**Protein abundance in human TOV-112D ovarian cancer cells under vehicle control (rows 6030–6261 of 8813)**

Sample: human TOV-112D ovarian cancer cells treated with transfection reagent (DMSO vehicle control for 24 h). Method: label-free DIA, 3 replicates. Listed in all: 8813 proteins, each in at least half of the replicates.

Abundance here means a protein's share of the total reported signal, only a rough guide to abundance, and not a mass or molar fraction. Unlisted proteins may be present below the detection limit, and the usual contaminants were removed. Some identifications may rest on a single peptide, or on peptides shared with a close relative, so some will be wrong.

6030. ZNF827 – Zinc finger protein 827; 8.7 ppm
6031. PIGBOS1 – Protein PIGBOS1; 8.7 ppm
6032. CLDN12 – Claudin-12; 8.7 ppm
6033. MINK1 – Misshapen-like kinase 1; 8.7 ppm
6034. PLXNA1 – Plexin-A1; 8.7 ppm
6035. OPLAH – 5-oxoprolinase; 8.7 ppm
6036. GNPTAB – N-acetylglucosamine-1-phosphotransferase subunits alpha/beta; 8.7 ppm
6037. ARL5A – ADP-ribosylation factor-like protein 5A; 8.6 ppm
6038. LAPTM4A – Lysosomal-associated transmembrane protein 4A; 8.6 ppm
6039. PPOX – Protoporphyrinogen oxidase; 8.6 ppm
6040. TMEM87A – Transmembrane protein 87A; 8.6 ppm
6041. VPS54 – Vacuolar protein sorting-associated protein 54; 8.6 ppm
6042. PIKFYVE – 1-phosphatidylinositol 3-phosphate 5-kinase; 8.6 ppm
6043. KCT2 – Keratinocyte-associated transmembrane protein 2; 8.6 ppm
6044. SLC43A3 – Equilibrative nucleobase transporter 1; 8.6 ppm
6045. NAA16 – N-alpha-acetyltransferase 16, NatA auxiliary subunit; 8.6 ppm
6046. RAB19 – Ras-related protein Rab-19; 8.6 ppm
6047. ABHD6 – Monoacylglycerol lipase ABHD6; 8.6 ppm
6048. SCAP – Sterol regulatory element-binding protein cleavage-activating protein; 8.6 ppm
6049. CTCF – Transcriptional repressor CTCF; 8.6 ppm
6050. ASB1 – Ankyrin repeat and SOCS box protein 1; 8.6 ppm
6051. ANKRD46 – Ankyrin repeat domain-containing protein 46; 8.6 ppm
6052. KIF20B – Kinesin-like protein KIF20B; 8.6 ppm
6053. STK11 – Serine/threonine-protein kinase STK11; 8.6 ppm
6054. CRABP1 – Cellular retinoic acid-binding protein 1; 8.6 ppm
6055. FHL3 – Four and a half LIM domains protein 3; 8.6 ppm
6056. GARRE1 – Granule associated Rac and RHOG effector protein 1; 8.6 ppm
6057. DCUN1D4 – DCN1-like protein 4; 8.6 ppm
6058. BAP1 – Ubiquitin carboxyl-terminal hydrolase BAP1; 8.6 ppm
6059. MTR – Methionine synthase; 8.6 ppm
6060. CWF19L2 – CWF19-like protein 2; 8.6 ppm
6061. SOCS2 – Suppressor of cytokine signaling 2; 8.6 ppm
6062. DOP1B – Protein DOP1B; 8.6 ppm
6063. USP3 – Ubiquitin carboxyl-terminal hydrolase 3; 8.5 ppm
6064. CSNK1G1 – Casein kinase I isoform gamma-1; 8.5 ppm
6065. AXL – Tyrosine-protein kinase receptor UFO; 8.5 ppm
6066. SMPD1 – Sphingomyelin phosphodiesterase; 8.5 ppm
6067. DHRS13 – Dehydrogenase/reductase SDR family member 13; 8.5 ppm
6068. NEURL4 – Neuralized-like protein 4; 8.5 ppm
6069. RNPC3 – RNA-binding region-containing protein 3; 8.5 ppm
6070. FAIM – Fas apoptotic inhibitory molecule 1; 8.5 ppm
6071. TOM1L2 – TOM1-like protein 2; 8.5 ppm
6072. ADGRL1 – Adhesion G protein-coupled receptor L1; 8.5 ppm
6073. SLC38A9 – Neutral amino acid transporter 9; 8.5 ppm
6074. SYTL4 – Synaptotagmin-like protein 4; 8.5 ppm
6075. ASMTL – Probable bifunctional dTTP/UTP pyrophosphatase/methyltransferase protein; 8.5 ppm
6076. ITGA6 – Integrin alpha-6; 8.5 ppm
6077. ARHGEF6 – Rho guanine nucleotide exchange factor 6; 8.5 ppm
6078. CHD2 – Chromodomain-helicase-DNA-binding protein 2; 8.5 ppm
6079. DAPK3 – Death-associated protein kinase 3; 8.5 ppm
6080. ACAD8 – Isobutyryl-CoA dehydrogenase, mitochondrial; 8.5 ppm
6081. SDHD – Succinate dehydrogenase [ubiquinone] cytochrome b small subunit, mitochondrial; 8.5 ppm
6082. ABRAXAS1 – BRCA1-A complex subunit Abraxas 1; 8.5 ppm
6083. TUBB8 – Tubulin beta-8 chain; 8.5 ppm
6084. HIVEP1 – Zinc finger protein 40; 8.5 ppm
6085. ASL – Argininosuccinate lyase; 8.5 ppm
6086. MPC2 – Mitochondrial pyruvate carrier 2; 8.5 ppm
6087. CRYBG3 – Very large A-kinase anchor protein; 8.5 ppm
6088. DYNC2I2 – Cytoplasmic dynein 2 intermediate chain 2; 8.4 ppm
6089. SLC27A1 – Long-chain fatty acid transport protein 1; 8.4 ppm
6090. CDYL – Chromodomain Y-like protein; 8.4 ppm
6091. HPSE – Heparanase; 8.4 ppm
6092. CDO1 – Cysteine dioxygenase type 1; 8.4 ppm
6093. SPIRE1 – Protein spire homolog 1; 8.4 ppm
6094. MLYCD – Malonyl-CoA decarboxylase, mitochondrial; 8.4 ppm
6095. NLGN2 – Neuroligin-2; 8.4 ppm
6096. ALKBH4 – Alpha-ketoglutarate-dependent dioxygenase alkB homolog 4; 8.4 ppm
6097. PGGHG – Protein-glucosylgalactosylhydroxylysine glucosidase; 8.4 ppm
6098. CDK13 – Cyclin-dependent kinase 13; 8.4 ppm
6099. TSC1 – Hamartin; 8.4 ppm
6100. CSNK1G2 – Casein kinase I isoform gamma-2; 8.4 ppm
6101. TGFBRAP1 – Transforming growth factor-beta receptor-associated protein 1; 8.4 ppm
6102. INPP4A – Inositol polyphosphate-4-phosphatase type I A; 8.4 ppm
6103. HSP90AB3P – Putative heat shock protein HSP 90-beta-3; 8.4 ppm
6104. TCEAL1 – Transcription elongation factor A protein-like 1; 8.4 ppm
6105. FUNDC1 – FUN14 domain-containing protein 1; 8.4 ppm
6106. TSKU – Tsukushi; 8.4 ppm
6107. UMAD1 – UBAP1-MVB12-associated (UMA)-domain containing protein 1; 8.4 ppm
6108. TAF1C – TATA box-binding protein-associated factor RNA polymerase I subunit C; 8.4 ppm
6109. TTC39C – Tetratricopeptide repeat protein 39C; 8.4 ppm
6110. MIS18BP1 – Mis18-binding protein 1; 8.4 ppm
6111. RHBDF2 – Inactive rhomboid protein 2; 8.4 ppm
6112. CYTH2 – Cytohesin-2; 8.4 ppm
6113. GDAP2 – Ganglioside-induced differentiation-associated protein 2; 8.4 ppm
6114. RBM4B – RNA-binding protein 4B; 8.4 ppm
6115. TBC1D22B – TBC1 domain family member 22B; 8.4 ppm
6116. RSRP1 – Arginine/serine-rich protein 1; 8.4 ppm
6117. GMDS – GDP-mannose 4,6 dehydratase; 8.4 ppm
6118. KDM5B – Lysine-specific demethylase 5B; 8.4 ppm
6119. RSPRY1 – RING finger and SPRY domain-containing protein 1; 8.3 ppm
6120. DENND6A – Protein DENND6A; 8.3 ppm
6121. RBM45 – RNA-binding protein 45; 8.3 ppm
6122. FHIP1B – FHF complex subunit HOOK-interacting protein 1B; 8.3 ppm
6123. TMLHE – Trimethyllysine dioxygenase, mitochondrial; 8.3 ppm
6124. CERCAM – Inactive glycosyltransferase 25 family member 3; 8.3 ppm
6125. MOCS3 – Adenylyltransferase and sulfurtransferase MOCS3; 8.3 ppm
6126. TMEM51 – Transmembrane protein 51; 8.3 ppm
6127. NGRN – Neugrin; 8.3 ppm
6128. LETMD1 – LETM1 domain-containing protein 1; 8.3 ppm
6129. FMNL3 – Formin-like protein 3; 8.3 ppm
6130. ERMP1 – Endoplasmic reticulum metallopeptidase 1; 8.3 ppm
6131. DYM – Dymeclin; 8.3 ppm
6132. ZFAND1 – AN1-type zinc finger protein 1; 8.3 ppm
6133. B4GAT1 – Beta-1,4-glucuronyltransferase 1; 8.3 ppm
6134. MKX – Homeobox protein Mohawk; 8.3 ppm
6135. CYREN – Cell cycle regulator of non-homologous end joining; 8.3 ppm
6136. CALCOCO1 – Calcium-binding and coiled-coil domain-containing protein 1; 8.3 ppm
6137. ZNF462 – Zinc finger protein 462; 8.3 ppm
6138. TMEM59 – Transmembrane protein 59; 8.3 ppm
6139. MBTD1 – MBT domain-containing protein 1; 8.3 ppm
6140. USP33 – Ubiquitin carboxyl-terminal hydrolase 33; 8.2 ppm
6141. ITGA4 – Integrin alpha-4; 8.2 ppm
6142. MAN1B1 – Endoplasmic reticulum mannosyl-oligosaccharide 1,2-alpha-mannosidase; 8.2 ppm
6143. RTL8C – Retrotransposon Gag-like protein 8C; 8.2 ppm
6144. E2F6 – Transcription factor E2F6; 8.2 ppm
6145. ITPKA – Inositol-trisphosphate 3-kinase A; 8.2 ppm
6146. SCIN – Scinderin; 8.2 ppm
6147. RBSN – Rabenosyn-5; 8.2 ppm
6148. ZBTB8OS – Protein archease; 8.2 ppm
6149. PUS7L – Pseudouridylate synthase PUS7L; 8.2 ppm
6150. PDK1 – [Pyruvate dehydrogenase (acetyl-transferring)] kinase isozyme 1, mitochondrial; 8.2 ppm
6151. PLEKHG3 – Pleckstrin homology domain-containing family G member 3; 8.2 ppm
6152. MTRR – Methionine synthase reductase; 8.2 ppm
6153. UCK1 – Uridine-cytidine kinase 1; 8.2 ppm
6154. UBL3 – Ubiquitin-like protein 3; 8.2 ppm
6155. KANSL1 – KAT8 regulatory NSL complex subunit 1; 8.2 ppm
6156. SLC35B3 – Adenosine 3'-phospho 5'-phosphosulfate transporter 2; 8.2 ppm
6157. CEP250 – Centrosome-associated protein CEP250; 8.2 ppm
6158. BTBD2 – BTB/POZ domain-containing protein 2; 8.2 ppm
6159. SERGEF – Secretion-regulating guanine nucleotide exchange factor; 8.2 ppm
6160. TRAF6 – TNF receptor-associated factor 6; 8.2 ppm
6161. RIOK3 – Serine/threonine-protein kinase RIO3; 8.2 ppm
6162. PIBF1 – Progesterone-induced-blocking factor 1; 8.2 ppm
6163. LYRM2 – LYR motif-containing protein 2; 8.2 ppm
6164. ISG20L2 – Interferon-stimulated 20 kDa exonuclease-like 2; 8.2 ppm
6165. NQO2 – Ribosyldihydronicotinamide dehydrogenase [quinone]; 8.2 ppm
6166. TSC22D1 – TSC22 domain family protein 1; 8.1 ppm
6167. RNF169 – E3 ubiquitin-protein ligase RNF169; 8.1 ppm
6168. CLASRP – CLK4-associating serine/arginine rich protein; 8.1 ppm
6169. DMAC2 – Distal membrane-arm assembly complex protein 2; 8.1 ppm
6170. PDGFC – Platelet-derived growth factor C; 8.1 ppm
6171. TOMM40L – Mitochondrial import receptor subunit TOM40B; 8.1 ppm
6172. TTF1 – Transcription termination factor 1; 8.1 ppm
6173. PDK3 – [Pyruvate dehydrogenase (acetyl-transferring)] kinase isozyme 3, mitochondrial; 8.1 ppm
6174. OIP5 – Protein Mis18-beta; 8.1 ppm
6175. NOL4L – Nucleolar protein 4-like; 8.1 ppm
6176. AKT2 – RAC-beta serine/threonine-protein kinase; 8.1 ppm
6177. MARCHF7 – E3 ubiquitin-protein ligase MARCHF7; 8.1 ppm
6178. ADNP2 – Activity-dependent neuroprotector homeobox protein 2; 8.1 ppm
6179. EPC1 – Enhancer of polycomb homolog 1; 8.1 ppm
6180. MANEA – Glycoprotein endo-alpha-1,2-mannosidase; 8.1 ppm
6181. IMPA2 – Inositol monophosphatase 2; 8.1 ppm
6182. PIAS3 – E3 SUMO-protein ligase PIAS3; 8.1 ppm
6183. FGD1 – FYVE, RhoGEF and PH domain-containing protein 1; 8.1 ppm
6184. TTC21B – Tetratricopeptide repeat protein 21B; 8.1 ppm
6185. RALGAPA1 – Ral GTPase-activating protein subunit alpha-1; 8.1 ppm
6186. SNX7 – Sorting nexin-7; 8.1 ppm
6187. FGF2 – Fibroblast growth factor 2; 8.1 ppm
6188. ARHGAP27 – Rho GTPase-activating protein 27; 8.1 ppm
6189. SPOP – Speckle-type POZ protein; 8.1 ppm
6190. WRAP73 – WD repeat-containing protein WRAP73; 8.1 ppm
6191. GLT8D2 – Glycosyltransferase 8 domain-containing protein 2; 8.1 ppm
6192. SETD1B – Histone-lysine N-methyltransferase SETD1B; 8.1 ppm
6193. CHMP6 – Charged multivesicular body protein 6; 8.1 ppm
6194. TAF5L – TAF5-like RNA polymerase II p300/CBP-associated factor-associated factor 65 kDa subunit 5L; 8.1 ppm
6195. ITPR2 – Inositol 1,4,5-trisphosphate-gated calcium channel ITPR2; 8.1 ppm
6196. CCNE2 – G1/S-specific cyclin-E2; 8.1 ppm
6197. PPP1R3D – Protein phosphatase 1 regulatory subunit 3D; 8.1 ppm
6198. AGAP1 – Arf-GAP with GTPase, ANK repeat and PH domain-containing protein 1; 8.1 ppm
6199. CHTF18 – Chromosome transmission fidelity protein 18 homolog; 8.1 ppm
6200. SLC7A6 – Y+L amino acid transporter 2; 8.1 ppm
6201. NET1 – Neuroepithelial cell-transforming gene 1 protein; 8.1 ppm
6202. RECQL5 – ATP-dependent DNA helicase Q5; 8.1 ppm
6203. PDLIM2 – PDZ and LIM domain protein 2; 8.1 ppm
6204. UACA – Uveal autoantigen with coiled-coil domains and ankyrin repeats; 8.1 ppm
6205. MPP1 – 55 kDa erythrocyte membrane protein; 8 ppm
6206. SCARF2 – Scavenger receptor class F member 2; 8 ppm
6207. EAF1 – ELL-associated factor 1; 8 ppm
6208. BLOC1S4 – Biogenesis of lysosome-related organelles complex 1 subunit 4; 8 ppm
6209. MRM2 – rRNA methyltransferase 2, mitochondrial; 8 ppm
6210. DOCK6 – Dedicator of cytokinesis protein 6; 8 ppm
6211. NRF1 – Nuclear respiratory factor 1; 8 ppm
6212. EMSY – BRCA2-interacting transcriptional repressor EMSY; 8 ppm
6213. PTER – N-acetyltaurine hydrolase; 8 ppm
6214. TEX30 – Testis-expressed protein 30; 8 ppm
6215. TRMT61B – tRNA (adenine(58)-N(1))-methyltransferase, mitochondrial; 8 ppm
6216. SHARPIN – Sharpin; 8 ppm
6217. PTPN14 – Tyrosine-protein phosphatase non-receptor type 14; 8 ppm
6218. SETMAR – Histone-lysine N-methyltransferase SETMAR; 8 ppm
6219. UBOX5 – RING finger protein 37; 8 ppm
6220. SUPT3H – Transcription initiation protein SPT3 homolog; 8 ppm
6221. INPP5A – Inositol polyphosphate-5-phosphatase A; 8 ppm
6222. CYB5R4 – Cytochrome b5 reductase 4; 8 ppm
6223. PRKAR1B – cAMP-dependent protein kinase type I-beta regulatory subunit; 8 ppm
6224. TTF2 – Transcription termination factor 2; 8 ppm
6225. MKNK1 – MAP kinase-interacting serine/threonine-protein kinase 1; 8 ppm
6226. TBC1D7 – TBC1 domain family member 7; 8 ppm
6227. C1GALT1 – Glycoprotein-N-acetylgalactosamine 3-beta-galactosyltransferase 1; 8 ppm
6228. ZNF140 – Zinc finger protein 140; 8 ppm
6229. KYAT1 – Kynurenine--oxoglutarate transaminase 1; 8 ppm
6230. ANKZF1 – tRNA endonuclease ANKZF1; 8 ppm
6231. SLC30A5 – Proton-coupled zinc antiporter SLC30A5; 7.9 ppm
6232. MICU1 – Calcium uptake protein 1, mitochondrial; 7.9 ppm
6233. ANKRD52 – Serine/threonine-protein phosphatase 6 regulatory ankyrin repeat subunit C; 7.9 ppm
6234. MCM10 – Protein MCM10 homolog; 7.9 ppm
6235. BRPF3 – Bromodomain and PHD finger-containing protein 3; 7.9 ppm
6236. SORT1 – Sortilin; 7.9 ppm
6237. ECE1 – Endothelin-converting enzyme 1; 7.9 ppm
6238. PODN – Podocan; 7.9 ppm
6239. IFT140 – Intraflagellar transport protein 140 homolog; 7.9 ppm
6240. TMEM135 – Transmembrane protein 135; 7.9 ppm
6241. RNF11 – RING finger protein 11; 7.9 ppm
6242. FAM3A – Protein FAM3A; 7.9 ppm
6243. PSRC1 – Proline/serine-rich coiled-coil protein 1; 7.9 ppm
6244. TMEM18 – Transmembrane protein 18; 7.9 ppm
6245. RAD54B – DNA repair and recombination protein RAD54B; 7.9 ppm
6246. DSTYK – Dual serine/threonine and tyrosine protein kinase; 7.9 ppm
6247. YPEL5 – Protein yippee-like 5; 7.9 ppm
6248. SPRY2 – Protein sprouty homolog 2; 7.9 ppm
6249. RUFY2 – RUN and FYVE domain-containing protein 2; 7.9 ppm
6250. ROR2 – Tyrosine-protein kinase transmembrane receptor ROR2; 7.9 ppm
6251. CEP78 – Centrosomal protein of 78 kDa; 7.9 ppm
6252. ATRIP – ATR-interacting protein; 7.9 ppm
6253. ZFP36L1 – mRNA decay activator protein ZFP36L1; 7.9 ppm
6254. DYNLT2B – Dynein light chain Tctex-type protein 2B; 7.9 ppm
6255. PEX6 – Peroxisomal ATPase PEX6; 7.9 ppm
6256. DOCK11 – Dedicator of cytokinesis protein 11; 7.9 ppm
6257. BORCS8 – BLOC-1-related complex subunit 8; 7.9 ppm
6258. BLOC1S2 – Biogenesis of lysosome-related organelles complex 1 subunit 2; 7.8 ppm
6259. CHPF – Chondroitin sulfate synthase 2; 7.8 ppm
6260. JMJD1C – Probable JmjC domain-containing histone demethylation protein 2C; 7.8 ppm
6261. BLTP3B – Bridge-like lipid transfer protein family member 3B; 7.8 ppm